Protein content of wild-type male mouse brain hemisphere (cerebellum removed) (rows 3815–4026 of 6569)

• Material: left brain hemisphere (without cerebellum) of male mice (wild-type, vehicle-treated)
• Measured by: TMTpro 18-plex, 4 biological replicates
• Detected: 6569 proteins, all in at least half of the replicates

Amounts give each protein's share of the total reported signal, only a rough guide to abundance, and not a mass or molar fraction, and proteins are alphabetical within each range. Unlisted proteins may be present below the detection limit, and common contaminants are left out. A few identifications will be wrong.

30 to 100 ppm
2900026A02Rik (RIKEN cDNA 2900026A02 gene) [A0A1D5RLN6]; Abcc8 (ATP-binding cassette sub-family C member 8) [B2RUS7]; Abcf3 (ATP-binding cassette sub-family F member 3) [Q8K268]; Acp2 (Lysosomal acid phosphatase) [P24638]; Adcy3 (Adenylate cyclase type 3) [Q8VHH7]; Adnp (Activity-dependent neuroprotector homeobox protein) [Q9Z103]; Aida (Axin interactor, dorsalization-associated protein) [Q8C4Q6]; Akap8 (A-kinase anchor protein 8) [Q9DBR0]; Alpl (Alkaline phosphatase, tissue-nonspecific isozyme) [P09242]; Amacr (Alpha-methylacyl-CoA racemase) [O09174]; Anapc5 (Anaphase-promoting complex subunit 5) [Q8BTZ4]; Astn2 (Astrotactin-2) [Q80Z10]; Atp11a (Phospholipid-transporting ATPase IH) [P98197]; Atp6v1g2 (V-type proton ATPase subunit G 2) [Q9WTT4]; Atrn (Attractin) [Q9WU60]; Babam2 (BRISC and BRCA1-A complex member 2) [Q8K3W0]; Baiap3 (BAI1-associated protein 3) [Q80TT2]; Bmerb1 (bMERB domain-containing protein 1) [Q8R1Y2]; Bpnt2 (Golgi-resident adenosine 3',5'-bisphosphate 3'-phosphatase) [Q80V26]; Cacng3 (Voltage-dependent calcium channel gamma-3 subunit) [Q9JJV5]; Carmil1 (F-actin-uncapping protein LRRC16A) [Q6EDY6]; Cavin2 (Caveolae-associated protein 2) [Q63918]; Ccs (Copper chaperone for superoxide dismutase) [Q9WU84]; Cdc37l1 (Hsp90 co-chaperone Cdc37-like 1) [Q9CZP7]; Cdh10 (Cadherin-10) [P70408]; Cdh4 (Cadherin-4) [P39038]; Cdh6 (Cadherin-6) [P97326].
Cdk16 (Cyclin-dependent kinase 16) [Q04735]; Cdk5rap3 (CDK5 regulatory subunit-associated protein 3) [Q99LM2]; Ciao3 (Cytosolic iron-sulfur assembly component 3) [Q7TMW6]; Clcc1 (Chloride channel CLIC-like protein 1) [Q99LI2]; Clgn (Calmegin) [P52194]; Clip3 (CAP-Gly domain-containing linker protein 3) [B9EHT4]; Commd9 (COMM domain-containing protein 9) [Q8K2Q0]; Coq5 (2-methoxy-6-polyprenyl-1,4-benzoquinol methylase, mitochondrial) [Q9CXI0]; Cp (Ceruloplasmin) [Q61147]; Cpne3 (Copine-3) [Q8BT60]; Cr1l (Complement component receptor 1-like protein) [Q64735]; Ctbp2 (C-terminal-binding protein 2) [P56546]; Dcaf8 (DDB1- and CUL4-associated factor 8) [Q8N7N5]; Ddx21 (Nucleolar RNA helicase 2) [Q9JIK5]; Dmac2l (ATP synthase subunit s, mitochondrial) [Q9CRA7]; Dmwd (Dystrophia myotonica WD repeat-containing protein) [Q08274]; Dnajc16 (DnaJ homolog subfamily C member 16) [Q80TN4]; Dnajc19 (Mitochondrial import inner membrane translocase subunit TIM14) [Q9CQV7]; Dner (Delta and Notch-like epidermal growth factor-related receptor) [Q8JZM4]; Ears2 (Nondiscriminating glutamyl-tRNA synthetase EARS2, mitochondrial) [Q9CXJ1]; Edc3 (Enhancer of mRNA-decapping protein 3) [Q8K2D3]; Eef1e1 (Eukaryotic translation elongation factor 1 epsilon-1) [Q9D1M4]; Eefsec (Selenocysteine-specific elongation factor) [Q9JHW4]; Efnb2 (Ephrin-B2) [P52800]; Eif4e2 (Eukaryotic translation initiation factor 4E type 2) [Q8BMB3]; Ermp1 (Endoplasmic reticulum metallopeptidase 1) [Q3UVK0]; Fam107a (Actin-associated protein FAM107A) [Q78TU8].
Fam120b (Constitutive coactivator of peroxisome proliferator-activated receptor gamma) [Q6RI63]; Fbxo3 (F-box only protein 3) [Q9DC63]; Gcat (2-amino-3-ketobutyrate coenzyme A ligase, mitochondrial) [O88986]; Gmppa (Mannose-1-phosphate guanylyltransferase regulatory subunit alpha) [Q922H4]; Gns (N-acetylglucosamine-6-sulfatase) [Q8BFR4]; Grid1 (Glutamate receptor ionotropic, delta-1) [Q61627]; Grip1 (Glutamate receptor-interacting protein 1) [Q925T6]; Gtf3c1 (General transcription factor 3C polypeptide 1) [Q8K284]; Haghl (Hydroxyacylglutathione hydrolase-like protein) [Q9DB32]; Hexim1 (Protein HEXIM1) [Q8R409]; Hmgn1 (Non-histone chromosomal protein HMG-14) [P18608]; Hmgn3 (High mobility group nucleosome-binding domain-containing protein 3) [Q9DCB1]; Hnrnph2 (Heterogeneous nuclear ribonucleoprotein H2) [P70333]; Iba57 (Iron-sulfur cluster assembly factor IBA57, mitochondrial) [Q8CAK1]; Ift22 (Intraflagellar transport protein 22 homolog) [Q9DAI2]; Ilkap (Integrin-linked kinase-associated serine/threonine phosphatase 2C) [Q8R0F6]; Isoc2a (Isochorismatase domain-containing protein 2A) [P85094]; Itih5 (Inter-alpha-trypsin inhibitor heavy chain H5) [Q8BJD1]; Itm2b (Integral membrane protein 2B) [O89051]; Kcnd3 (A-type voltage-gated potassium channel KCND3) [Q9Z0V1]; Kif1b (Kinesin-like protein KIF1B) [Q60575]; Kyat1 (Kynurenine--oxoglutarate transaminase 1) [Q8BTY1]; Lclat1 (Lysocardiolipin acyltransferase 1) [Q3UN02]; Lrsam1 (E3 ubiquitin-protein ligase LRSAM1) [Q80ZI6]; Lsm2 (U6 snRNA-associated Sm-like protein LSm2) [O35900]; Lsm6 (U6 snRNA-associated Sm-like protein LSm6) [P62313]; Ltn1 (E3 ubiquitin-protein ligase listerin) [Q6A009].
Map3k4 (Mitogen-activated protein kinase kinase kinase 4) [O08648]; Map4k3 (Mitogen-activated protein kinase kinase kinase kinase 3) [Q99JP0]; Mapk8ip1 (C-Jun-amino-terminal kinase-interacting protein 1) [Q9WVI9]; Mctp1 (Multiple C2 and transmembrane domain-containing protein 1) [E9PV86]; Mdp1 (Magnesium-dependent phosphatase 1) [Q9D967]; Mfge8 (Lactadherin) [P21956]; Mob2 (MOB kinase activator 2) [Q8VI63]; Mrpl23 (Large ribosomal subunit protein uL23m) [O35972]; Mrpl28 (Large ribosomal subunit protein bL28m) [Q9D1B9]; Mrpl3 (Large ribosomal subunit protein uL3m) [Q99N95]; Mrpl45 (Large ribosomal subunit protein mL45) [Q9D0Q7]; Mrpl50 (Large ribosomal subunit protein mL50) [Q8VDT9]; Mrps18a (Large ribosomal subunit protein mL66) [Q99N85]; Mrps26 (Small ribosomal subunit protein mS26) [Q80ZS3]; Mrps28 (Small ribosomal subunit protein bS1m) [Q9CY16]; Mrps34 (Small ribosomal subunit protein mS34) [Q9JIK9]; Mtcl1 (Microtubule cross-linking factor 1) [Q3UHU5]; Mterf2 (Transcription termination factor 2, mitochondrial) [Q8BKY8]; Mtnd1 (NADH-ubiquinone oxidoreductase chain 1) [P03888]; Mtres1 (Mitochondrial transcription rescue factor 1) [Q9CQF4]; Mtus2 (Microtubule-associated tumor suppressor candidate 2 homolog) [Q3UHD3]; Ndufa1 (NADH dehydrogenase [ubiquinone] 1 alpha subcomplex subunit 1) [O35683]; Ndufa3 (NADH dehydrogenase [ubiquinone] 1 alpha subcomplex subunit 3) [Q9CQ91]; Ndufb2 (NADH dehydrogenase [ubiquinone] 1 beta subcomplex subunit 2, mitochondrial) [Q9CPU2]; Nemf (Ribosome quality control complex subunit NEMF) [Q8CCP0]; Nfia (Nuclear factor 1 A-type) [Q02780]; Nit1 (Deaminated glutathione amidase) [Q8VDK1].
Nr3c1 (Glucocorticoid receptor) [P06537]; Nsun2 (RNA cytosine C(5)-methyltransferase NSUN2) [Q1HFZ0]; Nup58 (Nucleoporin p58/p45) [Q8R332]; Nup98 (Nuclear pore complex protein Nup98-Nup96) [Q6PFD9]; Odr4 (Protein odr-4 homolog) [Q4PJX1]; Opalin (Opalin) [Q7M750]; Osbp2 (Oxysterol-binding protein 2) [Q5QNQ6]; Osbpl10 (Oxysterol-binding protein-related protein 10) [S4R1M9]; Otud6b (Deubiquitinase OTUD6B) [Q8K2H2]; Pcdh17 (Protocadherin 17) [E9PXF0]; Pcdh19 (Protocadherin-19) [Q80TF3]; Pdcd4 (Programmed cell death protein 4) [Q61823]; Pde6d (Retinal rod rhodopsin-sensitive cGMP 3',5'-cyclic phosphodiesterase subunit delta) [O55057]; Pef1 (Peflin) [Q8BFY6]; Phactr2 (Phosphatase and actin regulator) [F7D4H5]; Phaf1 (Phagosome assembly factor 1) [Q922R1]; Phospho1 (Phosphoethanolamine/phosphocholine phosphatase) [Q8R2H9]; Pianp (PILR alpha-associated neural protein) [Q6P1B3]; Pik3r2 (Phosphatidylinositol 3-kinase regulatory subunit beta) [O08908]; Pip5k1a (Phosphatidylinositol 4-phosphate 5-kinase type-1 alpha) [P70182]; Pkia (cAMP-dependent protein kinase inhibitor alpha) [P63248]; Plekha1 (Pleckstrin homology domain-containing family A member 1) [Q8BUL6]; Plin4 (Perilipin-4) [O88492]; Pllp (Plasmolipin) [Q9DCU2]; Plppr1 (Phospholipid phosphatase-related protein type 1) [Q8BFZ2]; Plppr2 (Phospholipid phosphatase-related protein type 2) [Q8VCY8]; Pnkd (Probable thioesterase PNKD) [Q69ZP3].
Podxl (Podocalyxin) [Q9R0M4]; Pop1 (Processing of precursor 1, ribonuclease P/MRP family, (S. cerevisiae)) [Q9D4G5]; Ppp1r3f (Protein phosphatase 1 regulatory subunit 3F) [Q9JIG4]; Ppp1r8 (Nuclear inhibitor of protein phosphatase 1) [Q8R3G1]; Ppp4r2 (Serine/threonine-protein phosphatase 4 regulatory subunit 2) [Q0VGB7]; Prelp (Prolargin) [Q9JK53]; Prom1 (Prominin-1) [O54990]; Psd2 (PH and SEC7 domain-containing protein 2) [Q6P1I6]; Ptp4a2 (Protein tyrosine phosphatase type IVA 2) [O70274]; Ptprg (Receptor-type tyrosine-protein phosphatase gamma) [Q05909]; Q8VE95 (UPF0598 protein C8orf82 homolog); Rab21 (Ras-related protein Rab-21) [P35282]; Rbm22 (Pre-mRNA-splicing factor RBM22) [Q8BHS3]; Rfk (Riboflavin kinase) [Q8CFV9]; Rgs20 (Regulator of G-protein signaling 20) [Q9QZB1]; Rit2 (GTP-binding protein Rit2) [P70425]; Robo1 (Roundabout homolog 1) [O89026]; Rps28 (Small ribosomal subunit protein eS28) [P62858]; Rps6kb1 (Ribosomal protein S6 kinase beta-1) [Q8BSK8]; Scgn (Secretagogin) [Q91WD9]; Scrg1 (Scrapie-responsive protein 1) [O88745]; Sdc4 (Syndecan-4) [O35988]; Selenof (Selenoprotein F) [Q9ERR7]; Selenoo (Protein adenylyltransferase SelO, mitochondrial) [Q9DBC0]; Sez6l (Seizure 6-like protein) [Q6P1D5]; Sf3b4 (Splicing factor 3B subunit 4) [Q8QZY9]; Sf3b6 (Splicing factor 3B subunit 6) [P59708].
Sgpl1 (Sphingosine-1-phosphate lyase 1) [Q8R0X7]; Sirt5 (NAD-dependent protein deacylase sirtuin-5, mitochondrial) [Q8K2C6]; Slc25a42 (Mitochondrial coenzyme A transporter SLC25A42) [Q8R0Y8]; Slc4a7 (Sodium bicarbonate cotransporter 3) [Q8BTY2]; Slc6a6 (Sodium- and chloride-dependent taurine transporter) [O35316]; Slc7a1 (High affinity cationic amino acid transporter 1) [Q09143]; Slc8a3 (Sodium/calcium exchanger 3) [S4R2P9]; Slc9a7 (Sodium/hydrogen exchanger 7) [Q8BLV3]; Slco1c1 (Solute carrier organic anion transporter family member 1C1) [Q9ERB5]; Smarcb1 (SWI/SNF-related matrix-associated actin-dependent regulator of chromatin subfamily B member 1) [Q9Z0H3]; Smim12 (Small integral membrane protein 12) [Q78RX3]; Snap23 (Synaptosomal-associated protein 23) [O09044]; Snf8 (Vacuolar-sorting protein SNF8) [Q9CZ28]; Spcs3 (Signal peptidase complex subunit 3) [Q6ZWQ7]; Spock1 (Testican-1) [Q62288]; Sqor (Sulfide:quinone oxidoreductase, mitochondrial) [Q9R112]; Srpk1 (SRSF protein kinase 1) [O70551]; Srpra (Signal recognition particle receptor subunit alpha) [Q9DBG7]; Stum (Protein stum homolog) [Q0VBF8]; Stx5 (Syntaxin-5) [Q8K1E0]; Sun2 (SUN domain-containing protein 2) [Q8BJS4]; Tango2 (Transport and Golgi organization 2 homolog) [P54797]; Tbl1x (F-box-like/WD repeat-containing protein TBL1X) [Q9QXE7]; Tcf25 (Ribosome quality control complex subunit TCF25) [Q8R3L2]; Tdrd3 (Tudor domain-containing protein 3) [Q91W18]; Tinagl1 (Tubulointerstitial nephritis antigen-like) [Q99JR5]; Tmeff1 (Tomoregulin-1) [Q6PFE7].
Tmem33 (Transmembrane protein 33) [Q9CR67]; Tnrc6b (Trinucleotide repeat-containing gene 6B protein) [Q8BKI2]; Tpd52 (Tumor protein D52) [Q62393]; Trip11 (Thyroid hormone receptor interactor 11) [E9Q512]; Trmt112 (Multifunctional methyltransferase subunit TRM112-like protein) [Q9DCG9]; Ttl (Tubulin--tyrosine ligase) [P38585]; Tub (Tubby protein) [P50586]; Ubr1 (E3 ubiquitin-protein ligase UBR1) [O70481]; Uqcc2 (Ubiquinol-cytochrome c reductase complex assembly factor 2) [Q9CQY6]; Usp39 (Ubiquitin carboxyl-terminal hydrolase 39) [Q3TIX9]; Vasp (Vasodilator-stimulated phosphoprotein) [P70460]; Vldlr (Very low-density lipoprotein receptor) [P98156]; Vmp1 (Vacuole membrane protein 1) [Q99KU0]; Vps28 (Vacuolar protein sorting-associated protein 28 homolog) [Q9D1C8]; Wdr5 (WD repeat-containing protein 5) [P61965]; Wdr77 (Methylosome protein WDR77) [Q99J09]; Wdr82 (WD repeat-containing protein 82) [Q8BFQ4]; Wwox (WW domain-containing oxidoreductase) [Q91WL8]; Xdh (Xanthine dehydrogenase/oxidase) [Q00519]; Ythdf2 (YTH domain-containing family protein 2) [Q91YT7]; Zfp37 (Zinc finger protein 37) [P17141]; Zfyve19 (Abscission/NoCut checkpoint regulator) [Q9DAZ9]; Zyg11b (Protein zyg-11 homolog B) [Q3UFS0].